# Pseudomonas aeruginosa PA4873, Probable heat-shock protein [Q9HUU0]

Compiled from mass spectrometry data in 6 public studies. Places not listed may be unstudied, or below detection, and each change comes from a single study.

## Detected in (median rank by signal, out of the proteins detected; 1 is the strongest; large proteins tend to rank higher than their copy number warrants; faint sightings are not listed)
* cultured cells (Pseudomonas aeruginosa with Pseudomonas phage WCHPA-P1)	#1100 of 3400 (1 study)
* cultured cells (Pseudomonas aeruginosa with Pseudomonas phage phiKZ)	#1500 of 3000 (2 studies, 1400 to 1500)
* cultured cells	#1800 of 3100 (4 studies, 1400 to 2500)

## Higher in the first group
* Pseudomonas aeruginosa clinical isolate LESB58 grown in cation-adjusted Mueller-Hinton broth | carbenicillin (4 h) vs untreated 4 h control | 2.1x (n=4)
* Pseudomonas aeruginosa cultured in LB medium to early stationary phase | oxaborole-resistant mutant 5 vs wild type | 2.7x (n=4)
* Pseudomonas aeruginosa cultured in LB medium to early stationary phase | oxaborole-resistant mutant 7 vs wild type | 3.1x (n=4)
* Pseudomonas aeruginosa cultured in LB medium to early stationary phase | oxaborole-resistant mutant 10 vs wild type | 3.3x (n=4)
* Pseudomonas aeruginosa cultured in LB medium to early stationary phase | oxaborole-resistant mutant 11 vs wild type | 2.7x (n=4)